Uncharacterized protein Rv0572c (Rv0572c), Mycobacterium tuberculosis [P9WM81]

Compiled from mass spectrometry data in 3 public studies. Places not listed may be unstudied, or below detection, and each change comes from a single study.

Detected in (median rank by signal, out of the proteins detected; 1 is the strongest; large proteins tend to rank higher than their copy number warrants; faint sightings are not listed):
* cultured cells	#980 of 2000 (2 studies, 580 to 1400)

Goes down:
* acid stress pH 4.5 vs pH 6.5 [cell lysate of Mycobacterium tuberculosis clinical isolate S169 cultures]: quantified only in pH 6.5 (n=3)
* streptomycin and telaprevir vs streptomycin alone [cell pellets of Mycobacterium tuberculosis cultures]: 2.4-fold (n=3)